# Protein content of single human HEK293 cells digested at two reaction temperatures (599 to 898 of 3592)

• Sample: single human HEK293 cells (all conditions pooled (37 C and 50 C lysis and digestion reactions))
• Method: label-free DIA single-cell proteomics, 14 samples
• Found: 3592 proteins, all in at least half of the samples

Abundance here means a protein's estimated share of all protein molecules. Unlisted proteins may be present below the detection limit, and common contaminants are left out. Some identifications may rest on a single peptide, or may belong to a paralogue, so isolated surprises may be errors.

• SNW1 – SNW domain-containing protein 1 | 0.021%, seen in 11 of 14
• SLC3A2 – Amino acid transporter heavy chain SLC3A2 | 0.021%, seen in 12 of 14
• SLC7A5 – Large neutral amino acids transporter small subunit 1 | 0.021%
• COPE – Coatomer subunit epsilon | 0.021%, seen in 13 of 14
• HADHB – Trifunctional enzyme subunit beta, mitochondrial | 0.021%, seen in 13 of 14
• VAMP3 – Vesicle-associated membrane protein 3 | 0.021%
• LSM2 – U6 snRNA-associated Sm-like protein LSm2 | 0.021%, seen in 10 of 14
• ANKLE2 – Ankyrin repeat and LEM domain-containing protein 2 | 0.021%
• PSME1 – Proteasome activator complex subunit 1 | 0.021%
• DR1 – Protein Dr1 | 0.021%
• BTF3L4 – Transcription factor BTF3 homolog 4 | 0.021%, seen in 9 of 14
• PRMT5 – Protein arginine N-methyltransferase 5 | 0.021%, seen in 12 of 14
• MRPL11 – Large ribosomal subunit protein uL11m | 0.021%
• ZNF207 – BUB3-interacting and GLEBS motif-containing protein ZNF207 | 0.021%
• ANXA7 – Annexin A7 | 0.021%, seen in 13 of 14
• SMARCA5 – SWI/SNF-related matrix-associated actin-dependent regulator of chromatin subfamily A member 5 | 0.021%, seen in 11 of 14
• DNAJB1 – DnaJ homolog subfamily B member 1 | 0.02%, seen in 12 of 14
• DHX15 – ATP-dependent RNA helicase DHX15 | 0.02%, seen in 9 of 14
• VAPA – Vesicle-associated membrane protein-associated protein A | 0.02%, seen in 13 of 14
• MCM6 – DNA replication licensing factor MCM6 | 0.02%, seen in 10 of 14
• NSUN2 – RNA cytosine C(5)-methyltransferase NSUN2 | 0.02%, seen in 13 of 14
• PPP1CA – Serine/threonine-protein phosphatase PP1-alpha catalytic subunit | 0.02%, seen in 9 of 14
• ZG16B – Pancreatic adenocarcinoma up-regulated factor | 0.02%, seen in 13 of 14
• NAP1L1 – Nucleosome assembly protein 1-like 1 | 0.02%, seen in 12 of 14
• CDKN2A – Cyclin-dependent kinase inhibitor 2A | 0.02%
• CDK17 – Cyclin-dependent kinase 17 | 0.02%, seen in 11 of 14
• RAB2A – Ras-related protein Rab-2A | 0.02%, seen in 11 of 14
• DEK – Protein DEK | 0.02%, seen in 13 of 14
• ACTR2 – Actin-related protein 2 | 0.02%, seen in 10 of 14
• GORASP2 – Golgi reassembly-stacking protein 2 | 0.02%, seen in 11 of 14
• DNAJC9 – DnaJ homolog subfamily C member 9 | 0.02%, seen in 10 of 14
• ALDH18A1 – Delta-1-pyrroline-5-carboxylate synthase | 0.02%, seen in 9 of 14
• TMPO – Lamina-associated polypeptide 2, isoforms beta/gamma | 0.02%
• FSCN1 – Fascin | 0.02%, seen in 7 of 14
• CDK2 – Cyclin-dependent kinase 2 | 0.02%
• RAD23B – UV excision repair protein RAD23 homolog B | 0.02%, seen in 12 of 14
• DDX23 – Probable ATP-dependent RNA helicase DDX23 | 0.02%, seen in 11 of 14
• AK1 – Adenylate kinase isoenzyme 1 | 0.019%, seen in 10 of 14
• PPAT – Amidophosphoribosyltransferase | 0.019%, seen in 9 of 14
• SRSF5 – Serine/arginine-rich splicing factor 5 | 0.019%
• RPA3 – Replication protein A 14 kDa subunit | 0.019%, seen in 11 of 14
• ABCE1 – ATP-binding cassette sub-family E member 1 | 0.019%, seen in 10 of 14
• CFDP1 – Craniofacial development protein 1 | 0.019%, seen in 8 of 14
• ENY2 – Transcription and mRNA export factor ENY2 | 0.019%
• BOLA3 – BolA-like protein 3 | 0.019%, seen in 13 of 14
• IARS1 – Isoleucine--tRNA ligase, cytoplasmic | 0.019%, seen in 9 of 14
• RRP1 – Ribosomal RNA processing protein 1 homolog A | 0.019%
• CNIH4 – Protein cornichon homolog 4 | 0.019%
• COL1A1 – Collagen alpha-1(I) chain | 0.019%, seen in 12 of 14
• LPCAT1 – Lysophosphatidylcholine acyltransferase 1 | 0.019%, seen in 13 of 14
• MRPL2 – Large ribosomal subunit protein uL2m | 0.019%, seen in 11 of 14
• COL3A1 – Collagen alpha-1(III) chain | 0.019%, seen in 11 of 14
• COX17 – Cytochrome c oxidase copper chaperone | 0.019%
• GRHPR – Glyoxylate reductase/hydroxypyruvate reductase | 0.019%, seen in 12 of 14
• ATXN2L – Ataxin-2-like protein | 0.019%, seen in 10 of 14
• HP1BP3 – Heterochromatin protein 1-binding protein 3 | 0.019%, seen in 10 of 14
• MCM2 – DNA replication licensing factor MCM2 | 0.019%, seen in 9 of 14
• HDAC2 – Histone deacetylase 2 | 0.019%, seen in 7 of 14
• EXOSC2 – Exosome complex component RRP4 | 0.019%, seen in 9 of 14
• SUCLG2 – Succinate--CoA ligase [GDP-forming] subunit beta, mitochondrial | 0.019%
• IK – Protein Red | 0.019%, seen in 11 of 14
• UBL4A – Ubiquitin-like protein 4A | 0.019%
• CFAP20 – Cilia- and flagella-associated protein 20 | 0.018%
• NUDT21 – Cleavage and polyadenylation specificity factor subunit 5 | 0.018%, seen in 12 of 14
• EFHD2 – EF-hand domain-containing protein D2 | 0.018%, seen in 13 of 14
• ACTL6A – Actin-like protein 6A | 0.018%, seen in 11 of 14
• RNF215 – RING finger protein 215 | 0.018%
• TRMT10C – tRNA methyltransferase 10 homolog C | 0.018%
• NTMT1 – N-terminal Xaa-Pro-Lys N-methyltransferase 1 | 0.018%, seen in 11 of 14
• ILKAP – Integrin-linked kinase-associated serine/threonine phosphatase 2C | 0.018%
• COX7B – Cytochrome c oxidase subunit 7B, mitochondrial | 0.018%
• DNAJA1 – DnaJ homolog subfamily A member 1 | 0.018%, seen in 8 of 14
• RPN2 – Dolichyl-diphosphooligosaccharide--protein glycosyltransferase subunit 2 | 0.018%, seen in 8 of 14
• RPL19 – Large ribosomal subunit protein eL19 | 0.018%, seen in 8 of 14
• PDLIM1 – PDZ and LIM domain protein 1 | 0.018%, seen in 9 of 14
• DNAJB6 – DnaJ homolog subfamily B member 6 | 0.018%
• LBR – Delta(14)-sterol reductase LBR | 0.018%
• STAU1 – Double-stranded RNA-binding protein Staufen homolog 1 | 0.018%, seen in 12 of 14
• DRG1 – Developmentally-regulated GTP-binding protein 1 | 0.018%, seen in 10 of 14
• RAB9A – Ras-related protein Rab-9A | 0.018%, seen in 11 of 14
• POLA2 – DNA polymerase alpha subunit B | 0.018%, seen in 11 of 14
• EXOSC8 – Exosome complex component RRP43 | 0.018%
• SURF4 – Surfeit locus protein 4 | 0.018%, seen in 11 of 14
• POLE3 – DNA polymerase epsilon subunit 3 | 0.018%, seen in 10 of 14
• TIPRL – TIP41-like protein | 0.018%, seen in 13 of 14
• KRR1 – KRR1 small subunit processome component homolog | 0.018%
• NARS1 – Asparagine--tRNA ligase, cytoplasmic | 0.018%, seen in 10 of 14
• LUC7L – Putative RNA-binding protein Luc7-like 1 | 0.018%, seen in 13 of 14
• NDUFAF3 – NADH dehydrogenase [ubiquinone] 1 alpha subcomplex assembly factor 3 | 0.018%, seen in 13 of 14
• GPS1 – COP9 signalosome complex subunit 1 | 0.018%, seen in 13 of 14
• CBS – Cystathionine beta-synthase | 0.017%
• OSTF1 – Osteoclast-stimulating factor 1 | 0.017%, seen in 13 of 14
• HMGA1 – High mobility group protein HMG-I/HMG-Y | 0.017%
• RBM12 – RNA-binding protein 12 | 0.017%, seen in 10 of 14
• FSAF1 – 40S small subunit processome assembly factor 1 | 0.017%, seen in 12 of 14
• LYRM7 – Complex III assembly factor LYRM7 | 0.017%
• TOP1 – DNA topoisomerase 1 | 0.017%, seen in 7 of 14
• CLTB – Clathrin light chain B | 0.017%
• TCOF1 – Treacle protein | 0.017%, seen in 7 of 14
• PDCL3 – Phosducin-like protein 3 | 0.017%, seen in 13 of 14
• ACAT2 – Acetyl-CoA acetyltransferase, cytosolic | 0.017%, seen in 11 of 14
• RBM39 – RNA-binding protein 39 | 0.017%, seen in 11 of 14
• LAMTOR3 – Ragulator complex protein LAMTOR3 | 0.017%
• SLC25A10 – Mitochondrial dicarboxylate carrier | 0.017%, seen in 13 of 14
• PSMA4 – Proteasome subunit alpha type-4 | 0.017%, seen in 9 of 14
• ILF2 – Interleukin enhancer-binding factor 2 | 0.017%, seen in 7 of 14
• HSD17B4 – Peroxisomal multifunctional enzyme type 2 | 0.017%, seen in 9 of 14
• NSF – Vesicle-fusing ATPase | 0.017%, seen in 9 of 14
• ARF4 – ADP-ribosylation factor 4 | 0.017%
• PSMD7 – 26S proteasome non-ATPase regulatory subunit 7 | 0.017%, seen in 11 of 14
• GTPBP4 – GTP-binding protein 4 | 0.017%, seen in 9 of 14
• DDX56 – Probable ATP-dependent RNA helicase DDX56 | 0.017%, seen in 11 of 14
• TMUB1 – Transmembrane and ubiquitin-like domain-containing protein 1 | 0.017%
• EMG1 – Ribosomal RNA small subunit methyltransferase NEP1 | 0.017%, seen in 10 of 14
• RAB14 – Ras-related protein Rab-14 | 0.017%, seen in 9 of 14
• EIF5 – Eukaryotic translation initiation factor 5 | 0.017%, seen in 7 of 14
• TMED4 – Transmembrane emp24 domain-containing protein 4 | 0.017%
• RRP1B – Ribosomal RNA processing protein 1 homolog B | 0.017%, seen in 12 of 14
• TCERG1 – Transcription elongation regulator 1 | 0.017%, seen in 9 of 14
• USP14 – Ubiquitin carboxyl-terminal hydrolase 14 | 0.017%, seen in 10 of 14
• SPCS2 – Signal peptidase complex subunit 2 | 0.017%, seen in 11 of 14
• COA6 – Cytochrome c oxidase assembly factor 6 homolog | 0.017%
• H1-10 – Histone H1.10 | 0.017%, seen in 13 of 14
• COX7A2 – Cytochrome c oxidase subunit 7A2, mitochondrial | 0.017%, seen in 12 of 14
• LZIC – Protein LZIC | 0.017%
• MYL6B – Myosin light chain 6B | 0.017%, seen in 13 of 14
• PPID – Peptidyl-prolyl cis-trans isomerase D | 0.016%, seen in 12 of 14
• MLEC – Malectin | 0.016%, seen in 12 of 14
• EIF3K – Eukaryotic translation initiation factor 3 subunit K | 0.016%, seen in 10 of 14
• ARL2 – ADP-ribosylation factor-like protein 2 | 0.016%, seen in 12 of 14
• NDUFA2 – NADH dehydrogenase [ubiquinone] 1 alpha subcomplex subunit 2 | 0.016%
• CZIB – CXXC motif containing zinc binding protein | 0.016%
• RAB24 – Ras-related protein Rab-24 | 0.016%
• BAG2 – BAG family molecular chaperone regulator 2 | 0.016%
• CD2BP2 – CD2 antigen cytoplasmic tail-binding protein 2 | 0.016%, seen in 12 of 14
• EIF4EBP1 – Eukaryotic translation initiation factor 4E-binding protein 1 | 0.016%, seen in 11 of 14
• AIFM1 – Apoptosis-inducing factor 1, mitochondrial | 0.016%, seen in 7 of 14
• BZW2 – eIF5-mimic protein 1 | 0.016%
• UBL5 – Ubiquitin-like protein 5 | 0.016%
• WDR4 – tRNA (guanine-N(7)-)-methyltransferase non-catalytic subunit WDR4 | 0.016%, seen in 13 of 14
• LMAN1 – Protein ERGIC-53 | 0.016%, seen in 11 of 14
• HSPH1 – Heat shock protein 105 kDa | 0.016%, seen in 8 of 14
• FUBP3 – Far upstream element-binding protein 3 | 0.016%, seen in 11 of 14
• STEEP1 – STING ER exit protein | 0.016%, seen in 11 of 14
• MAP4 – Microtubule-associated protein 4 | 0.016%, seen in 10 of 14
• GNPDA1 – Glucosamine-6-phosphate deaminase 1 | 0.016%, seen in 13 of 14
• CHMP4B – Charged multivesicular body protein 4b | 0.016%, seen in 11 of 14
• HDDC2 – 5'-deoxynucleotidase HDDC2 | 0.016%, seen in 11 of 14
• PFAS – Phosphoribosylformylglycinamidine synthase | 0.016%, seen in 12 of 14
• NDUFAF2 – NADH dehydrogenase [ubiquinone] 1 alpha subcomplex assembly factor 2 | 0.016%, seen in 9 of 14
• PYM1 – Partner of Y14 and mago | 0.016%
• THOC3 – THO complex subunit 3 | 0.016%, seen in 12 of 14
• PPA2 – Inorganic pyrophosphatase 2, mitochondrial | 0.016%, seen in 13 of 14
• LSM3 – U6 snRNA-associated Sm-like protein LSm3 | 0.016%, seen in 13 of 14
• EIF4E – Eukaryotic translation initiation factor 4E | 0.016%, seen in 13 of 14
• AGK – Acylglycerol kinase, mitochondrial | 0.016%, seen in 9 of 14
• STT3A – Dolichyl-diphosphooligosaccharide--protein glycosyltransferase subunit STT3A | 0.016%, seen in 11 of 14
• MRPS15 – Small ribosomal subunit protein uS15m | 0.016%, seen in 12 of 14
• PDHA1 – Pyruvate dehydrogenase E1 component subunit alpha, somatic form, mitochondrial | 0.016%, seen in 10 of 14
• VPS29 – Vacuolar protein sorting-associated protein 29 | 0.016%, seen in 10 of 14
• POLE4 – DNA polymerase epsilon subunit 4 | 0.016%
• DNAJA2 – DnaJ homolog subfamily A member 2 | 0.016%
• ATOX1 – Copper transport protein ATOX1 | 0.016%
• MRPL17 – Large ribosomal subunit protein bL17m | 0.016%
• NUP93 – Nuclear pore complex protein Nup93 | 0.016%, seen in 9 of 14
• SNX5 – Sorting nexin-5 | 0.016%, seen in 13 of 14
• IDH2 – Isocitrate dehydrogenase [NADP], mitochondrial | 0.015%, seen in 10 of 14
• TMEM258 – Dolichyl-diphosphooligosaccharide--protein glycosyltransferase subunit TMEM258 | 0.015%, seen in 8 of 14
• SNCB – Beta-synuclein | 0.015%
• TMED5 – Transmembrane emp24 domain-containing protein 5 | 0.015%
• SCD – Stearoyl-CoA desaturase | 0.015%, seen in 12 of 14
• ZRANB2 – Zinc finger Ran-binding domain-containing protein 2 | 0.015%, seen in 12 of 14
• TPD52L2 – Tumor protein D54 | 0.015%, seen in 10 of 14
• NOC2L – Nucleolar complex protein 2 homolog | 0.015%, seen in 10 of 14
• PURA – Transcriptional activator protein Pur-alpha | 0.015%, seen in 12 of 14
• ECI1 – Enoyl-CoA delta isomerase 1, mitochondrial | 0.015%
• PAFAH1B2 – Platelet-activating factor acetylhydrolase IB subunit alpha2 | 0.015%
• PIN1 – Peptidyl-prolyl cis-trans isomerase NIMA-interacting 1 | 0.015%, seen in 12 of 14
• ACBD3 – Golgi resident protein GCP60 | 0.015%, seen in 13 of 14
• SUCLA2 – Succinate--CoA ligase [ADP-forming] subunit beta, mitochondrial | 0.015%
• PRPF31 – U4/U6 small nuclear ribonucleoprotein Prp31 | 0.015%, seen in 13 of 14
• GET3 – ATPase GET3 | 0.015%
• NDUFA6 – NADH dehydrogenase [ubiquinone] 1 alpha subcomplex subunit 6 | 0.015%
• LYRM4 – LYR motif-containing protein 4 | 0.015%
• DCTN2 – Dynactin subunit 2 | 0.015%, seen in 10 of 14
• PCNP – PEST proteolytic signal-containing nuclear protein | 0.015%, seen in 8 of 14
• CYB5A – Cytochrome b5 | 0.015%
• SF3A1 – Splicing factor 3A subunit 1 | 0.015%, seen in 7 of 14
• HMGN4 – High mobility group nucleosome-binding domain-containing protein 4 | 0.015%
• ATXN7L3B – Ataxin-7-like protein 3B | 0.015%
• PRPF3 – U4/U6 small nuclear ribonucleoprotein Prp3 | 0.015%, seen in 13 of 14
• STRAP – Serine-threonine kinase receptor-associated protein | 0.015%, seen in 8 of 14
• PSMA6 – Proteasome subunit alpha type-6 | 0.015%, seen in 13 of 14
• CMPK1 – UMP-CMP kinase | 0.015%, seen in 7 of 14
• EIF3J – Eukaryotic translation initiation factor 3 subunit J | 0.015%, seen in 7 of 14
• PPAN – Suppressor of SWI4 1 homolog | 0.015%, seen in 13 of 14
• GINS3 – DNA replication complex GINS protein PSF3 | 0.015%, seen in 11 of 14
• TUBB2B – Tubulin beta-2B chain | 0.015%, seen in 11 of 14
• SPCS3 – Signal peptidase complex subunit 3 | 0.015%, seen in 13 of 14
• CLPP – ATP-dependent Clp protease proteolytic subunit, mitochondrial | 0.015%
• CSNK2B – Casein kinase II subunit beta | 0.014%
• TMEM33 – Transmembrane protein 33 | 0.014%, seen in 12 of 14
• SUCLG1 – Succinate--CoA ligase [ADP/GDP-forming] subunit alpha, mitochondrial | 0.014%, seen in 12 of 14
• FARSB – Phenylalanine--tRNA ligase beta subunit | 0.014%, seen in 7 of 14
• PAK2 – Serine/threonine-protein kinase PAK 2 | 0.014%, seen in 9 of 14
• WDR18 – WD repeat-containing protein 18 | 0.014%
• WBP11 – WW domain-binding protein 11 | 0.014%, seen in 11 of 14
• MRPL19 – Large ribosomal subunit protein bL19m | 0.014%
• RRP12 – RRP12-like protein | 0.014%, seen in 11 of 14
• UQCRQ – Cytochrome b-c1 complex subunit 8 | 0.014%, seen in 13 of 14
• RRS1 – Ribosome biogenesis regulatory protein homolog | 0.014%, seen in 11 of 14
• DNAJB11 – DnaJ homolog subfamily B member 11 | 0.014%, seen in 12 of 14
• MAPK3 – Mitogen-activated protein kinase 3 | 0.014%
• NAMPT – Nicotinamide phosphoribosyltransferase | 0.014%, seen in 12 of 14
• PQBP1 – Polyglutamine-binding protein 1 | 0.014%
• EIF3H – Eukaryotic translation initiation factor 3 subunit H | 0.014%, seen in 8 of 14
• SEC11A – Signal peptidase complex catalytic subunit SEC11A | 0.014%
• MRPL1 – Large ribosomal subunit protein uL1m | 0.014%, seen in 13 of 14
• NSDHL – Sterol-4-alpha-carboxylate 3-dehydrogenase, decarboxylating | 0.014%
• LSM4 – U6 snRNA-associated Sm-like protein LSm4 | 0.014%, seen in 11 of 14
• CACNG6 – Voltage-dependent calcium channel gamma-6 subunit | 0.014%
• NSA2 – Ribosome biogenesis protein NSA2 homolog | 0.014%
• DPM1 – Dolichol-phosphate mannosyltransferase subunit 1 | 0.014%, seen in 11 of 14
• DBN1 – Drebrin | 0.014%, seen in 13 of 14
• TCEA1 – Transcription elongation factor A protein 1 | 0.014%, seen in 8 of 14
• NUDT1 – Oxidized purine nucleoside triphosphate hydrolase | 0.014%
• LGALS7 – Galectin-7 | 0.014%, seen in 11 of 14
• ARPC5 – Actin-related protein 2/3 complex subunit 5 | 0.014%, seen in 11 of 14
• SMC2 – Structural maintenance of chromosomes protein 2 | 0.014%, seen in 10 of 14
• MPDU1 – Mannose-P-dolichol utilization defect 1 protein | 0.014%
• ACADM – Medium-chain specific acyl-CoA dehydrogenase, mitochondrial | 0.014%, seen in 11 of 14
• MRPL22 – Large ribosomal subunit protein uL22m | 0.014%, seen in 11 of 14
• HADHA – Trifunctional enzyme subunit alpha, mitochondrial | 0.014%, seen in 7 of 14
• CHLSN – Protein cholesin | 0.014%
• MANF – Mesencephalic astrocyte-derived neurotrophic factor | 0.014%, seen in 12 of 14
• FLYWCH2 – FLYWCH family member 2 | 0.014%
• UPF1 – Regulator of nonsense transcripts 1 | 0.014%, seen in 10 of 14
• HM13 – Signal peptide peptidase | 0.014%, seen in 13 of 14
• SEPHS1 – Selenide, water dikinase 1 | 0.014%
• LSM5 – U6 snRNA-associated Sm-like protein LSm5 | 0.014%
• ARL8B – ADP-ribosylation factor-like protein 8B | 0.014%
• ARGLU1 – Arginine and glutamate-rich protein 1 | 0.014%
• IDH3A – Isocitrate dehydrogenase [NAD] subunit alpha, mitochondrial | 0.014%, seen in 12 of 14
• COX7A2L – Cytochrome c oxidase subunit 7A2-like, mitochondrial | 0.014%
• AIP – AH receptor-interacting protein | 0.014%, seen in 10 of 14
• C1D – Nuclear nucleic acid-binding protein C1D | 0.014%
• PRPSAP2 – Phosphoribosyl pyrophosphate synthase-associated protein 2 | 0.014%
• RHOA – Transforming protein RhoA | 0.014%, seen in 13 of 14
• MRI1 – Methylthioribose-1-phosphate isomerase | 0.014%
• MRPL54 – Large ribosomal subunit protein mL54 | 0.014%
• PPP1CC – Serine/threonine-protein phosphatase PP1-gamma catalytic subunit | 0.014%
• NTPCR – Cancer-related nucleoside-triphosphatase | 0.014%, seen in 13 of 14
• COX6B1 – Cytochrome c oxidase subunit 6B1 | 0.014%
• MAGOH – Protein mago nashi homolog | 0.013%
• ARG1 – Arginase-1 | 0.013%
• RFC5 – Replication factor C subunit 5 | 0.013%, seen in 11 of 14
• LLPH – Protein LLP homolog | 0.013%
• MTFP1 – Mitochondrial fission process protein 1 | 0.013%, seen in 13 of 14
• CSTF2 – Cleavage stimulation factor subunit 2 | 0.013%, seen in 12 of 14
• SPRYD4 – SPRY domain-containing protein 4 | 0.013%
• PDCD10 – Programmed cell death protein 10 | 0.013%
• TFAM – Transcription factor A, mitochondrial | 0.013%, seen in 13 of 14
• PMM2 – Phosphomannomutase 2 | 0.013%, seen in 12 of 14
• ARL3 – ADP-ribosylation factor-like protein 3 | 0.013%, seen in 10 of 14
• MRPL55 – Large ribosomal subunit protein mL55 | 0.013%, seen in 13 of 14
• CKMT1A – Creatine kinase U-type, mitochondrial | 0.013%, seen in 10 of 14
• PSMC6 – 26S proteasome regulatory subunit 10B | 0.013%, seen in 12 of 14
• NAT10 – RNA cytidine acetyltransferase | 0.013%, seen in 8 of 14
• DCXR – L-xylulose reductase | 0.013%, seen in 13 of 14
• PGLS – 6-phosphogluconolactonase | 0.013%, seen in 12 of 14
• CHMP1A – Charged multivesicular body protein 1a | 0.013%, seen in 8 of 14
• MORF4L2 – Mortality factor 4-like protein 2 | 0.013%
• RAP1A – Ras-related protein Rap-1A | 0.013%
• FYTTD1 – UAP56-interacting factor | 0.013%
• CELF1 – CUGBP Elav-like family member 1 | 0.013%
• ATP6V1G1 – V-type proton ATPase subunit G 1 | 0.013%
• MT-CO2 – Cytochrome c oxidase subunit 2 | 0.013%, seen in 8 of 14
• PEA15 – Astrocytic phosphoprotein PEA-15 | 0.013%
• DDX19A – ATP-dependent RNA helicase DDX19A | 0.013%, seen in 9 of 14
• KIAA1143 – Uncharacterized protein KIAA1143 | 0.013%
• PHF6 – PHD finger protein 6 | 0.013%, seen in 11 of 14
• TUBG1 – Tubulin gamma-1 chain | 0.013%
• RCN2 – Reticulocalbin-2 | 0.013%, seen in 12 of 14
• ARL6IP5 – PRA1 family protein 3 | 0.013%
• UBE2T – Ubiquitin-conjugating enzyme E2 T | 0.013%
• EIF3L – Eukaryotic translation initiation factor 3 subunit L | 0.013%, seen in 7 of 14
• MAPRE2 – Microtubule-associated protein RP/EB family member 2 | 0.013%, seen in 12 of 14
• RPP30 – Ribonuclease P protein subunit p30 | 0.013%
• CIAPIN1 – Anamorsin | 0.013%, seen in 13 of 14
• CLPB – Mitochondrial disaggregase | 0.013%, seen in 13 of 14
• RAB1A – Ras-related protein Rab-1A | 0.013%, seen in 13 of 14
• RFC4 – Replication factor C subunit 4 | 0.013%, seen in 8 of 14
• IMP3 – U3 small nucleolar ribonucleoprotein protein IMP3 | 0.013%, seen in 13 of 14
• NDUFB8 – NADH dehydrogenase [ubiquinone] 1 beta subcomplex subunit 8, mitochondrial | 0.013%
• YKT6 – Synaptobrevin homolog YKT6 | 0.013%, seen in 10 of 14
• MAGT1 – Dolichyl-diphosphooligosaccharide--protein glycosyltransferase subunit MAGT1 | 0.013%
• GALK1 – Galactokinase | 0.013%, seen in 12 of 14
• AIMP1 – Aminoacyl tRNA synthase complex-interacting multifunctional protein 1 | 0.013%, seen in 8 of 14
• TSNAX – Translin-associated protein X | 0.012%, seen in 9 of 14
• LMAN2 – Vesicular integral-membrane protein VIP36 | 0.012%